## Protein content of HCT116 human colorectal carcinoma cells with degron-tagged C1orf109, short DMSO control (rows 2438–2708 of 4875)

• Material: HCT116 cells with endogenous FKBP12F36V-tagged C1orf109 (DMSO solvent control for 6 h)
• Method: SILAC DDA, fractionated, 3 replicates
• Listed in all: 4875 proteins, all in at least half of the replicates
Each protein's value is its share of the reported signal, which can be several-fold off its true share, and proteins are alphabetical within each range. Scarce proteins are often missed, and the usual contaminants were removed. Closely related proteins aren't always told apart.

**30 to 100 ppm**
ABCB7 (Iron-sulfur clusters transporter ABCB7, mitochondrial); ACSL1 (Long-chain-fatty-acid--CoA ligase 1); ADD3 (Gamma-adducin); ADISSP (Adipose-secreted signaling protein); AGFG1 (Arf-GAP domain and FG repeat-containing protein 1); AHNAK2 (Protein AHNAK2); AIFM2 (Ferroptosis suppressor protein 1); AKAP9 (A-kinase anchor protein 9); AMPD2 (AMP deaminase 2); ARHGEF2 (Rho guanine nucleotide exchange factor 2); ARMC10 (Armadillo repeat-containing protein 10); ARPC5 (Actin-related protein 2/3 complex subunit 5); ARPP19 (cAMP-regulated phosphoprotein 19); ASCC1 (Activating signal cointegrator 1 complex subunit 1); ATF1 (Cyclic AMP-dependent transcription factor ATF-1); ATP6AP2 (Renin receptor); ATRX (Transcriptional regulator ATRX); BCL2L1 (Bcl-2-like protein 1); BIN1 (Myc box-dependent-interacting protein 1); BIRC6 (Dual E2 ubiquitin-conjugating enzyme/E3 ubiquitin-protein ligase BIRC6); BNIP1 (Vesicle transport protein SEC20); BPNT2 (Golgi-resident adenosine 3',5'-bisphosphate 3'-phosphatase); BRD4 (Bromodomain-containing protein 4); BRI3BP (BRI3-binding protein); BTAF1 (TATA-binding protein-associated factor 172); BUD31 (Protein BUD31 homolog); CAVIN3 (Caveolae-associated protein 3); CBFB (Core-binding factor subunit beta); CBX5 (Chromobox protein homolog 5).
CBX8 (Chromobox protein homolog 8); CCDC12 (Coiled-coil domain-containing protein 12); CCNT1 (Cyclin-T1); CCT6B (T-complex protein 1 subunit zeta-2); CD276 (CD276 antigen); CDA (Cytidine deaminase); CDK5RAP3 (CDK5 regulatory subunit-associated protein 3); CDK9 (Cyclin-dependent kinase 9); CELF1 (CUGBP Elav-like family member 1); CEP250 (Centrosome-associated protein CEP250); CHCHD6 (MICOS complex subunit MIC25); CHMP4B (Charged multivesicular body protein 4b); CIRBP (Cold-inducible RNA-binding protein); CLN5 (Bis(monoacylglycero)phosphate synthase CLN5); CLNS1A (Methylosome subunit pICln); CMC1 (COX assembly mitochondrial protein homolog); COG3 (Conserved oligomeric Golgi complex subunit 3); COX17 (Cytochrome c oxidase copper chaperone); COX7A2 (Cytochrome c oxidase subunit 7A2, mitochondrial); CRAT (Carnitine O-acetyltransferase); CRYBG1 (Beta/gamma crystallin domain-containing protein 1); CTSA (Lysosomal protective protein); CUL5 (Cullin-5); CUTC (Copper homeostasis protein cutC homolog); DAP (Death-associated protein 1); DDAH2 (Putative hydrolase DDAH2); DDI2 (Protein DDI1 homolog 2); DDX20 (Probable ATP-dependent RNA helicase DDX20); DDX51 (ATP-dependent RNA helicase DDX51).
DHX29 (ATP-dependent RNA helicase DHX29); DIMT1 (Dimethyladenosine transferase); DLG3 (Disks large homolog 3); DNAJC19 (Mitochondrial import inner membrane translocase subunit TIM14); DNASE2 (Deoxyribonuclease-2-alpha); DPP9 (Dipeptidyl peptidase 9); DPY19L1 (Protein C-mannosyl-transferase DPY19L1); DYNC1I2 (Cytoplasmic dynein 1 intermediate chain 2); DYNC1LI2 (Cytoplasmic dynein 1 light intermediate chain 2); ECE1 (Endothelin-converting enzyme 1); EIF2B2 (Translation initiation factor eIF2B subunit beta); EIF2B3 (Translation initiation factor eIF2B subunit gamma); EMC2 (ER membrane protein complex subunit 2); ENDOD1 (Endonuclease domain-containing 1 protein); ENOPH1 (Enolase-phosphatase E1); ERRFI1 (ERBB receptor feedback inhibitor 1); EXOC1 (Exocyst complex component 1); EXOC4 (Exocyst complex component 4); EXOC7 (Exocyst complex component 7); FBXO22 (F-box only protein 22); FHIT (Bis(5'-adenosyl)-triphosphatase); FKBP15 (FK506-binding protein 15); FKBP8 (Peptidyl-prolyl cis-trans isomerase FKBP8); FKBP9 (Peptidyl-prolyl cis-trans isomerase FKBP9); FMR1 (Fragile X messenger ribonucleoprotein 1); FUCA2 (Plasma alpha-L-fucosidase); GATAD2B (Transcriptional repressor p66-beta); GFM2 (Ribosome-releasing factor 2, mitochondrial); GGCT (Gamma-glutamylcyclotransferase).
GLRX (Glutaredoxin-1); GMPR2 (GMP reductase 2); GNA11 (Guanine nucleotide-binding protein subunit alpha-11); GNPDA1 (Glucosamine-6-phosphate deaminase 1); GOSR1 (Golgi SNAP receptor complex member 1); GPD1L (Glycerol-3-phosphate dehydrogenase 1-like protein); GPHN (Gephyrin); GPKOW (G-patch domain and KOW motifs-containing protein); GTF2E1 (General transcription factor IIE subunit 1); GTF3C1 (General transcription factor 3C polypeptide 1); GTF3C4 (General transcription factor 3C polypeptide 4); GTPBP10 (GTP-binding protein 10); GTSF1 (Gametocyte-specific factor 1); GULP1 (PTB domain-containing engulfment adapter protein 1); GYG1 (Glycogenin-1); HACD3 (Very-long-chain (3R)-3-hydroxyacyl-CoA dehydratase 3); HECTD1 (E3 ubiquitin-protein ligase HECTD1); HK2 (Hexokinase-2); HMGCS1 (Hydroxymethylglutaryl-CoA synthase, cytoplasmic); HOMER1 (Homer protein homolog 1); HSD17B11 (Estradiol 17-beta-dehydrogenase 11); HSDL1 (Inactive hydroxysteroid dehydrogenase-like protein 1); IFI30 (Gamma-interferon-inducible lysosomal thiol reductase); INTS4 (Integrator complex subunit 4); INTS6 (Integrator complex subunit 6); IQGAP3 (Ras GTPase-activating-like protein IQGAP3); ITGB5 (Integrin beta-5); JUNB (Transcription factor JunB); KIF23 (Kinesin-like protein KIF23).
KIFBP (KIF-binding protein); KLK6 (Kallikrein-6); LAMTOR5 (Ragulator complex protein LAMTOR5); LDLR (Low-density lipoprotein receptor); LRWD1 (Leucine-rich repeat and WD repeat-containing protein 1); LYPLAL1 (Lysophospholipase-like protein 1); MAGED2 (Melanoma-associated antigen D2); MAN1A1 (Mannosyl-oligosaccharide 1,2-alpha-mannosidase IA); MAN1B1 (Endoplasmic reticulum mannosyl-oligosaccharide 1,2-alpha-mannosidase); MAP2K4 (Dual specificity mitogen-activated protein kinase kinase 4); MAPK14 (Mitogen-activated protein kinase 14); MARK2 (Serine/threonine-protein kinase MARK2); MARS2 (Methionine--tRNA ligase, mitochondrial); MBNL2 (Muscleblind like splicing regulator 2); MCAM (Cell surface glycoprotein MUC18); MED1 (Mediator of RNA polymerase II transcription subunit 1); MELTF (Melanotransferrin); MFSD10 (Major facilitator superfamily domain-containing protein 10); MPDU1 (Mannose-P-dolichol utilization defect 1 protein); MPI (Mannose-6-phosphate isomerase); MRM3 (rRNA methyltransferase 3, mitochondrial); MRPL27 (Large ribosomal subunit protein bL27m); MRPL55 (Large ribosomal subunit protein mL55); MRPL58 (Large ribosomal subunit protein mL62); MRPS30 (Large ribosomal subunit protein mL65); MSH2 (DNA mismatch repair protein Msh2); MSLN (Mesothelin); MT-CO3 (Cytochrome c oxidase subunit 3); MTIF2 (Translation initiation factor IF-2, mitochondrial).
MYL1/MYL3 (Myosin light chain 1/3, skeletal muscle isoform); MYO5C (Unconventional myosin-Vc); NCBP2 (Nuclear cap-binding protein subunit 2); NCSTN (Nicastrin); NDUFA2 (NADH dehydrogenase [ubiquinone] 1 alpha subcomplex subunit 2); NDUFB11 (NADH dehydrogenase [ubiquinone] 1 beta subcomplex subunit 11, mitochondrial); NEBL (Nebulette); NIT1 (Deaminated glutathione amidase); NMD3 (60S ribosomal export protein NMD3); NT5E (5'-nucleotidase); NTPCR (Cancer-related nucleoside-triphosphatase); NUP35 (Nucleoporin NUP35); NUP37 (Nucleoporin Nup37); NUP88 (Nuclear pore complex protein Nup88); NXF1 (Nuclear RNA export factor 1); OCLN (Occludin); ORC3 (Origin recognition complex subunit 3); OSTF1 (Osteoclast-stimulating factor 1); OXSM (3-oxoacyl-[acyl-carrier-protein] synthase, mitochondrial); PAIP1 (Polyadenylate-binding protein-interacting protein 1); PAXBP1 (PAX3- and PAX7-binding protein 1); PBK (Lymphokine-activated killer T-cell-originated protein kinase); PBXIP1 (Pre-B-cell leukemia transcription factor-interacting protein 1); PCYT2 (Ethanolamine-phosphate cytidylyltransferase); PDCL3 (Phosducin-like protein 3); PHF3 (PHD finger protein 3); PHF6 (PHD finger protein 6); PHLDA2 (Pleckstrin homology-like domain family A member 2); PLCG2 (1-phosphatidylinositol 4,5-bisphosphate phosphodiesterase gamma-2).
PODXL (Podocalyxin); POGZ (Pogo transposable element with ZNF domain); POLR2C (DNA-directed RNA polymerase II subunit RPB3); POLR2L (DNA-directed RNA polymerases I, II, and III subunit RPABC5); PPCS (Phosphopantothenate--cysteine ligase); PPIC (Peptidyl-prolyl cis-trans isomerase C); PPIL3 (Peptidyl-prolyl cis-trans isomerase-like 3); PPP1R18 (Phostensin); PPP4R3A (Serine/threonine-protein phosphatase 4 regulatory subunit 3A); PROCR (Endothelial protein C receptor); PRORP (Mitochondrial ribonuclease P catalytic subunit); PRRC1 (Protein PRRC1); PSMG1 (Proteasome assembly chaperone 1); PTER (N-acetyltaurine hydrolase); PVR (Poliovirus receptor); PWP1 (Periodic tryptophan protein 1 homolog); QSOX2 (Sulfhydryl oxidase 2); RAB3GAP2 (Rab3 GTPase-activating protein non-catalytic subunit); RAC2 (Ras-related C3 botulinum toxin substrate 2); RAD23A (UV excision repair protein RAD23 homolog A); RALA (Ras-related protein Ral-A); RBM22 (Pre-mRNA-splicing factor RBM22); RBM42 (RNA-binding protein 42); RER1 (Protein RER1); REXO2 (Oligoribonuclease, mitochondrial); RGS10 (Regulator of G-protein signaling 10); RNASET2 (Ribonuclease T2); RPP30 (Ribonuclease P protein subunit p30); RPRD2 (Regulation of nuclear pre-mRNA domain-containing protein 2).
RPS6KA1 (Ribosomal protein S6 kinase alpha-1); RSF1 (Remodeling and spacing factor 1); RSRC2 (Arginine/serine-rich coiled-coil protein 2); SAP30BP (SAP30-binding protein); SARG (Specifically androgen-regulated gene protein); SCLY (Selenocysteine lyase); SEC62 (Translocation protein SEC62); SEL1L (Protein sel-1 homolog 1); SEPTIN8 (Septin-8); SETD7 (Histone-lysine N-methyltransferase SETD7); SKIC8 (Superkiller complex protein 8); SLC16A1 (Monocarboxylate transporter 1); SLC25A4 (ADP/ATP translocase 1); SLC27A4 (Long-chain fatty acid transport protein 4); SLC35B2 (Adenosine 3'-phospho 5'-phosphosulfate transporter 1); SLC35E1 (Solute carrier family 35 member E1); SLC44A1 (Choline transporter-like protein 1); SLC4A1AP (Kanadaptin); SLIT1 (Slit homolog 1 protein); SLMAP (Sarcolemmal membrane-associated protein); SMAP (Small acidic protein); SMARCB1 (SWI/SNF-related matrix-associated actin-dependent regulator of chromatin subfamily B member 1); SMC2 (Structural maintenance of chromosomes protein 2); SMPDL3B (Acid sphingomyelinase-like phosphodiesterase 3b); SOAT1 (Sterol O-acyltransferase 1); SPATS2 (Spermatogenesis-associated serine-rich protein 2); SPATS2L (SPATS2-like protein); SPECC1 (Cytospin-B); SPEN (Msx2-interacting protein).
SPINT2 (Kunitz-type protease inhibitor 2); SRI (Sorcin); SRPK1 (SRSF protein kinase 1); STAMBP (STAM-binding protein); STAT2 (Signal transducer and activator of transcription 2); STRN (Striatin); STX5 (Syntaxin-5); SURF1 (Surfeit locus protein 1); SYAP1 (Synapse-associated protein 1); SYPL1 (Synaptophysin like 1); SYVN1 (E3 ubiquitin-protein ligase synoviolin); TACO1 (Translational activator of cytochrome c oxidase 1); TGM2 (Protein-glutamine gamma-glutamyltransferase 2); TIMM10 (Mitochondrial import inner membrane translocase subunit Tim10); TIMM13 (Mitochondrial import inner membrane translocase subunit Tim13); TIMM8A (Mitochondrial import inner membrane translocase subunit Tim8 A); TM9SF3 (Transmembrane 9 superfamily member 3); TMEM11 (Transmembrane protein 11, mitochondrial); TOX4 (TOX high mobility group box family member 4); TPP2 (Tripeptidyl-peptidase 2); TRAPPC3 (Trafficking protein particle complex subunit 3); TRMT1 (tRNA (guanine(26)-N(2))-dimethyltransferase); TSC22D1 (TSC22 domain family protein 1); TTN (Titin); UBAP2 (Ubiquitin-associated protein 2); UBE3A (Ubiquitin-protein ligase E3A); UBL4A (Ubiquitin-like protein 4A); UQCC2 (Ubiquinol-cytochrome c reductase complex assembly factor 2); UQCR10 (Cytochrome b-c1 complex subunit 9).
UROD (Uroporphyrinogen decarboxylase); VIRMA (Protein virilizer homolog); XAB2 (Pre-mRNA-splicing factor SYF1); YBEY (Endoribonuclease YbeY); YIPF5 (Protein YIPF5); YY1 (Transcriptional repressor protein YY1); ZC3H18 (Zinc finger CCCH domain-containing protein 18); ZC3H4 (Zinc finger CCCH domain-containing protein 4); ZNF385A (Zinc finger protein 385A); ZNF593 (Zinc finger protein 593).